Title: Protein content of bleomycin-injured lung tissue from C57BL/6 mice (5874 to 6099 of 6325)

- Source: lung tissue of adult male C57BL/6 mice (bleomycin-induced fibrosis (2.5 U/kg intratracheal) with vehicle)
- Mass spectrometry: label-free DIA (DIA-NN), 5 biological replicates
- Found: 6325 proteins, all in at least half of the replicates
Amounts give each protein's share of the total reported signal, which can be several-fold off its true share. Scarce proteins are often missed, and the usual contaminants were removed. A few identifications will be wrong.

- Zinc transporter 6 (Slc30a6) [3.7 ppm]
- Malonyl-CoA decarboxylase, mitochondrial (Mlycd) [3.7 ppm]
- Zinc fingers and homeoboxes protein 3 (Zhx3) [3.7 ppm]
- Histone-lysine N-methyltransferase SETD2 (Setd2) [3.6 ppm]
- Gamma-tubulin complex component 2 (Tubgcp2) [3.6 ppm]
- CD48 antigen (Cd48) [3.6 ppm]
- Tripartite motif-containing 12C (Trim12c) [3.6 ppm]
- ATP-binding cassette sub-family B member 10, mitochondrial (Abcb10) [3.6 ppm]
- Tyrosine-protein phosphatase non-receptor type 7 (Ptpn7) [3.6 ppm]
- FSD1-like protein (Fsd1l) [3.6 ppm]
- Transmembrane protein 237 (Tmem237) [3.6 ppm]
- Solute carrier family 2, facilitated glucose transporter member 6 (Slc2a6) [3.6 ppm]
- Succinate dehydrogenase assembly factor 1, mitochondrial (Sdhaf1) [3.6 ppm]
- Dual specificity protein phosphatase 23 (Dusp23) [3.6 ppm]
- Myosin light chain 1/3, skeletal muscle isoform (Myl1) [3.6 ppm]
- DIS3-like exonuclease 1 (Dis3l) [3.6 ppm]
- Splicing regulatory glutamine/lysine-rich protein 1 (Srek1) [3.6 ppm]
- Protein THEMIS2 (Themis2) [3.5 ppm]
- Mediator of RNA polymerase II transcription subunit 7 (Med7) [3.5 ppm]
- Caspase recruitment domain-containing protein 9 (Card9) [3.5 ppm]
- Phosphatase and actin regulator (Phactr2) [3.5 ppm]
- Thiamine-triphosphatase (Thtpa) [3.5 ppm]
- KICSTOR complex protein kaptin (Kptn) [3.5 ppm]
- Oxidoreductase NAD-binding domain-containing protein 1 (Oxnad1) [3.5 ppm]
- Vascular endothelial growth factor A, long form (Vegfa) [3.5 ppm]
- Adhesion G protein-coupled receptor E1 (Adgre1) [3.5 ppm]
- Major facilitator superfamily domain-containing protein 6 (Mfsd6) [3.5 ppm]
- Polymeric immunoglobulin receptor (Pigr) [3.4 ppm]
- Dynein axonemal assembly factor 10 (Dnaaf10) [3.4 ppm]
- Gamma-taxilin (Txlng) [3.4 ppm]
- Leucine-rich repeat- and IQ domain-containing protein 1 (Lrriq1) [3.4 ppm]
- Ficolin-1 (Fcn1) [3.4 ppm]
- Mitochondrial pyruvate carrier 2 (Mpc2) [3.4 ppm]
- Thioredoxin domain-containing protein 11 (Txndc11) [3.4 ppm]
- Immunoglobulin heavy variable 7-3 (Ighv7-3) [3.4 ppm]
- Uncharacterized protein KIAA1143 homolog (MGI:1913452) [3.4 ppm]
- FERM domain-containing protein 4A (Frmd4a) [3.4 ppm]
- Dual specificity mitogen-activated protein kinase kinase 7 (Map2k7) [3.4 ppm]
- Cytochrome P450, family 4, subfamily f, polypeptide 17 (Cyp4f17) [3.4 ppm]
- D-ribitol-5-phosphate cytidylyltransferase (Crppa) [3.4 ppm]
- Carboxy-terminal domain RNA polymerase II polypeptide A small phosphatase 1 (Ctdsp1) [3.4 ppm]
- RNA polymerase II elongation factor ELL (Ell) [3.4 ppm]
- Transmembrane protein with metallophosphoesterase domain (Tmppe) [3.4 ppm]
- CD82 antigen (Cd82) [3.3 ppm]
- Dysbindin (Dtnbp1) [3.3 ppm]
- Insulin receptor substrate 2 (Irs2) [3.3 ppm]
- G protein-coupled receptor kinase 6 (Grk6) [3.3 ppm]
- Nuclear receptor coactivator 6 (Ncoa6) [3.3 ppm]
- 3-beta-hydroxysteroid-Delta(8),Delta(7)-isomerase (Ebp) [3.3 ppm]
- Multiple PDZ domain protein (Mpdz) [3.3 ppm]
- DNA-directed RNA polymerases I and III subunit RPAC2 (Polr1d) [3.3 ppm]
- Coiled-coil domain-containing protein 9B (Ccdc9b) [3.3 ppm]
- Transducin beta-like protein 3 (Tbl3) [3.3 ppm]
- Ladinin-1 (Lad1) [3.3 ppm]
- Rab-like protein 2A (Rabl2) [3.3 ppm]
- Transcription regulator protein BACH1 (Bach1) [3.3 ppm]
- Uncharacterized protein C11orf98 homolog (MGI:1913526) [3.3 ppm]
- Prolyl 3-hydroxylase OGFOD1 (Ogfod1) [3.2 ppm]
- Glycerol-3-phosphate acyltransferase 1, mitochondrial (Gpam) [3.2 ppm]
- Nicotinamide N-methyltransferase (Nnmt) [3.2 ppm]
- SUN domain-containing protein 1 (Sun1) [3.2 ppm]
- Bromodomain-containing protein 8 (Brd8) [3.2 ppm]
- Platelet endothelial aggregation receptor 1 (Pear1) [3.2 ppm]
- STING ER exit protein (Steep1) [3.2 ppm]
- Guanine nucleotide-binding protein subunit alpha-12 (Gna12) [3.2 ppm]
- Casein kinase I isoform gamma-1 (Csnk1g1/Csnk1g2/Csnk1g3) [3.2 ppm]
- Phosphatidate phosphatase LPIN3 (Lpin3) [3.2 ppm]
- Obscurin (Obscn) [3.2 ppm]
- Excitatory amino acid transporter 1 (Slc1a3) [3.2 ppm]
- E3 ubiquitin-protein ligase MIB1 (Mib1) [3.2 ppm]
- H/ACA ribonucleoprotein complex subunit 3 (Nop10) [3.2 ppm]
- Cell growth regulator with EF hand domain protein 1 (Cgref1) [3.2 ppm]
- Rho GTPase-activating protein 8 (Arhgap8) [3.2 ppm]
- GTPase IMAP family member 5 (Gimap5/Gimap3) [3.2 ppm]
- NHL repeat-containing protein 3 (Nhlrc3) [3.2 ppm]
- Sphingosine-1-phosphate transporter SPNS2 (Spns2) [3.2 ppm]
- Microtubule-associated serine/threonine-protein kinase 4 (Mast4) [3.2 ppm]
- Unconventional prefoldin RPB5 interactor (Uri1) [3.1 ppm]
- Fos-related antigen 2 (Fosl2) [3.1 ppm]
- Zinc finger protein-like 1 (Zfpl1) [3.1 ppm]
- THO complex subunit 2 (Thoc2) [3.1 ppm]
- Metastasis-associated protein MTA1 (Mta1) [3.1 ppm]
- Guanine nucleotide-binding protein G(z) subunit alpha (Gnaz) [3.1 ppm]
- IQ motif and SEC7 domain-containing protein 2 (Iqsec2) [3.1 ppm]
- Serine/threonine-protein kinase VRK3 (Vrk3) [3.1 ppm]
- BMP-binding endothelial regulator protein (Bmper) [3.1 ppm]
- Zinc finger protein 592 (Znf592) [3.1 ppm]
- Ribosomal protein S6 kinase alpha-5 (Rps6ka5) [3.1 ppm]
- Importin-8 (Ipo8) [3.1 ppm]
- Mediator of RNA polymerase II transcription subunit 24 (Med24) [3.1 ppm]
- Interferon regulatory factor 2-binding protein 1 (Irf2bp1) [3.1 ppm]
- Galactosylgalactosylxylosylprotein 3-beta-glucuronosyltransferase 3 (B3gat3) [3.1 ppm]
- Histone-lysine N-methyltransferase NSD3 (Nsd3) [3.1 ppm]
- E3 ubiquitin-protein ligase HACE1 (Hace1) [3 ppm]
- Ubiquitin-protein ligase E3B (Ube3b) [3 ppm]
- Two pore calcium channel protein 1 (Tpcn1) [3 ppm]
- Large ribosomal subunit protein bL9m (Mrpl9) [3 ppm]
- Mediator of RNA polymerase II transcription subunit 12 (Med12) [3 ppm]
- Intraflagellar transport protein 43 homolog (Ift43) [3 ppm]
- Mitogen-activated protein kinase 7 (Mapk7) [3 ppm]
- Neurogenic locus notch homolog protein 2 (Notch2) [3 ppm]
- Cysteine protease ATG4A (Atg4a) [3 ppm]
- Y+L amino acid transporter 1 (Slc7a7) [3 ppm]
- Peroxisomal targeting signal 2 receptor (Pex7) [3 ppm]
- Serine/threonine-protein kinase 16 (Stk16) [3 ppm]
- Integrator complex subunit 15 (Ints15) [3 ppm]
- Glutamyl-tRNA(Gln) amidotransferase subunit B, mitochondrial (Gatb) [3 ppm]
- Oxysterol-binding protein-related protein 5 (Osbpl5) [3 ppm]
- Small ribosomal subunit protein mS25 (Mrps25) [3 ppm]
- Replication factor C subunit 1 (Rfc1) [2.9 ppm]
- SH3 domain-binding glutamic acid-rich protein (Sh3bgr) [2.9 ppm]
- Follistatin (Fst) [2.9 ppm]
- U3 small nucleolar RNA-associated protein 6 homolog (Utp6) [2.9 ppm]
- Ethanolamine kinase 1 (Etnk1) [2.9 ppm]
- MAP kinase-activated protein kinase 3 (Mapkapk3) [2.9 ppm]
- Tetratricopeptide repeat protein 4 (Ttc4) [2.9 ppm]
- Hsp90 co-chaperone Cdc37-like 1 (Cdc37l1) [2.9 ppm]
- Intraflagellar transport protein 122 homolog (Ift122) [2.9 ppm]
- Zinc finger CCCH-type with G patch domain-containing protein (Zgpat) [2.9 ppm]
- Testis expressed gene 21 (Tex21) [2.9 ppm]
- Multimerin-1 (Mmrn1) [2.9 ppm]
- Integrator complex subunit 14 (Ints14) [2.8 ppm]
- E3 ubiquitin-protein ligase TTC3 (Ttc3) [2.8 ppm]
- Protein phosphatase 1 regulatory subunit 37 (Ppp1r37) [2.8 ppm]
- Cohesin subunit SA-1 (Stag1) [2.8 ppm]
- DCN1-like protein 5 (Dcun1d5) [2.8 ppm]
- Sperm-associated antigen 1 (Spag1) [2.8 ppm]
- Gamma-tubulin complex component 5 (Tubgcp5) [2.8 ppm]
- PHD finger protein 6 (Phf6) [2.8 ppm]
- FERM domain-containing protein 6 (Frmd6) [2.8 ppm]
- Centrosomal protein 43 (Cep43) [2.8 ppm]
- 1-acyl-sn-glycerol-3-phosphate acyltransferase beta (Agpat2) [2.7 ppm]
- Guanine nucleotide exchange protein SMCR8 (Smcr8) [2.7 ppm]
- Battenin (Cln3) [2.7 ppm]
- Armadillo repeat containing, X-linked 4 (Armcx4) [2.7 ppm]
- Transcriptional repressor CTCF (Ctcf) [2.7 ppm]
- WW domain-containing adapter protein with coiled-coil (Wac) [2.7 ppm]
- OTU domain-containing protein 1 (Otud1) [2.7 ppm]
- Phosphatidylinositide phosphatase SAC2 (Inpp5f) [2.7 ppm]
- Vascular endothelial growth factor receptor 1 (Flt1) [2.7 ppm]
- Semaphorin-4D (Sema4d) [2.7 ppm]
- tRNA (guanine(27)-N(2))-dimethyltransferase (Trmt1l) [2.7 ppm]
- Telomeric repeat-binding factor 2-interacting protein 1 (Terf2ip) [2.7 ppm]
- Protein FAM210A (Fam210a) [2.7 ppm]
- Activating signal cointegrator 1 complex subunit 1 (Ascc1) [2.7 ppm]
- Cullin-associated NEDD8-dissociated protein 2 (Cand2) [2.6 ppm]
- BRCA2 and CDKN1A-interacting protein (Bccip) [2.6 ppm]
- Proliferation marker protein Ki-67 (Mki67) [2.6 ppm]
- Threonine synthase-like 1 (Thnsl1) [2.6 ppm]
- Sialidase-3 (Neu3) [2.6 ppm]
- Surfeit locus protein 2 (Surf2) [2.6 ppm]
- N-alpha-acetyltransferase 35, NatC auxiliary subunit (Naa35) [2.6 ppm]
- DNA-directed RNA polymerase subunit (Polr3a) [2.6 ppm]
- ATP-dependent DNA helicase DDX31 (Ddx31) [2.6 ppm]
- Uncharacterized protein C1orf87 homolog (Gm12695) [2.6 ppm]
- Ras association domain-containing protein 7 (Rassf7) [2.6 ppm]
- DNA-binding protein Rfx5 (Rfx5) [2.6 ppm]
- MANSC domain-containing protein 1 (Mansc1) [2.6 ppm]
- U3 small nucleolar ribonucleoprotein protein MPP10 (Mphosph10) [2.6 ppm]
- Laminin subunit gamma-3 (Lamc3) [2.5 ppm]
- OTU domain-containing protein 5 (Otud5) [2.5 ppm]
- Forkhead box protein K1 (Foxk1) [2.5 ppm]
- Ran-binding protein 6 (Ranbp6) [2.5 ppm]
- Albumin superfamily member 1 (Albfm1) [2.5 ppm]
- Transcription initiation factor TFIID subunit 6 (Taf6) [2.5 ppm]
- AT-rich interactive domain-containing protein 3A (Arid3a) [2.5 ppm]
- Discoidin domain-containing receptor 2 (Ddr2) [2.5 ppm]
- Protein GPR107 (Gpr107) [2.5 ppm]
- Semaphorin-3G (Sema3g) [2.5 ppm]
- ATPase WRNIP1 (Wrnip1) [2.5 ppm]
- Beta-1,3-galactosyltransferase 6 (B3galt6) [2.5 ppm]
- Thrombospondin-3 (Thbs3) [2.5 ppm]
- TBC1 domain family member 8 (Tbc1d8) [2.5 ppm]
- Sorting nexin-33 (Snx33) [2.5 ppm]
- Exportin-6 (Xpo6) [2.4 ppm]
- Sodium/potassium-transporting ATPase subunit beta-2 (Atp1b2) [2.4 ppm]
- Toll-like receptor 13 (Tlr13) [2.4 ppm]
- SH3 domain-binding protein 5 (Sh3bp5) [2.4 ppm]
- ATP-binding cassette sub-family G member 1 (Abcg1) [2.4 ppm]
- Transcription cofactor vestigial-like protein 4 (Vgll4) [2.4 ppm]
- Calmodulin-regulated spectrin-associated protein 1 (Camsap1) [2.4 ppm]
- WD repeat-containing protein 70 (Wdr70) [2.4 ppm]
- General transcription factor 3C polypeptide 4 (Gtf3c4) [2.4 ppm]
- Sphingosine 1-phosphate receptor 1 (S1pr1) [2.4 ppm]
- Myocardin-related transcription factor A (Mrtfa) [2.4 ppm]
- Cyclin-dependent kinase 7 (Cdk7) [2.4 ppm]
- Neurogenic locus notch homolog protein 1 (Notch1) [2.3 ppm]
- Transcription intermediary factor 1-alpha (Trim24) [2.3 ppm]
- Calpain-7 (Capn7) [2.3 ppm]
- Trafficking protein particle complex subunit 2-like protein (Trappc2l) [2.3 ppm]
- Tetratricopeptide repeat protein 28 (Ttc28) [2.3 ppm]
- NEDD4-binding protein 3 (N4bp3) [2.3 ppm]
- RNA demethylase ALKBH5 (Alkbh5) [2.3 ppm]
- Interleukin-33 (Il33) [2.3 ppm]
- Gasdermin-E (Gsdme) [2.3 ppm]
- Protocadherin 7 (Pcdh7) [2.3 ppm]
- RNA exonuclease 4 (Rexo4) [2.3 ppm]
- Guided entry of tail-anchored proteins factor CAMLG (Camlg) [2.3 ppm]
- Regulator of G-protein signaling 18 (Rgs18) [2.3 ppm]
- Remodeling and spacing factor 1 (Rsf1) [2.2 ppm]
- Tyrosine--tRNA ligase, mitochondrial (Yars2) [2.2 ppm]
- Fructose-bisphosphate aldolase B (Aldob) [2.2 ppm]
- Ubiquitin carboxyl-terminal hydrolase 54 (Usp54) [2.2 ppm]
- Non-SMC condensin I complex, subunit G (Ncapg) [2.2 ppm]
- Adipocyte-related X-chromosome expressed sequence 1 (Arxes1/Arxes2) [2.2 ppm]
- Sulfhydryl oxidase 2 (Qsox2) [2.2 ppm]
- Integrin alpha-E (Itgae) [2.2 ppm]
- N-acetylated alpha-linked acidic dipeptidase-like 2 (Naaladl2) [2.2 ppm]
- Ubiquitin carboxyl-terminal hydrolase 48 (Usp48) [2.2 ppm]
- Mitochondrial import inner membrane translocase subunit Tim29 (Timm29) [2.2 ppm]
- Taperin (Tprn) [2.2 ppm]
- WD repeat-containing protein 47 (Wdr47) [2.2 ppm]
- Torsin-1B (Tor1b) [2.2 ppm]
- Leukocyte receptor cluster member 1 homolog (Leng1) [2.2 ppm]
- 3'-5' exoribonuclease 1 (Eri1) [2.2 ppm]
- PAN2-PAN3 deadenylation complex catalytic subunit Pan2 (Pan2) [2.1 ppm]
- Protrudin (Zfyve27) [2.1 ppm]
- X-ray repair cross-complementing protein 6 (Xrcc6) [2.1 ppm]
- All-trans-retinol 13,14-reductase (Retsat) [2.1 ppm]
- Band 4.1-like protein 4B (Epb41l4b) [2.1 ppm]
- Sodium/calcium exchanger 1 (Slc8a1) [2.1 ppm]
- Ataxin-1-like (Atxn1l) [2.1 ppm]
- Integrator complex subunit 12 (Ints12) [2.1 ppm]
- Polyhomeotic-like protein 2 (Phc2) [2.1 ppm]
- Rho GTPase-activating protein SYDE1 (Syde1) [2.1 ppm]
- Centrosome and spindle pole associated protein 1 (Cspp1) [2.1 ppm]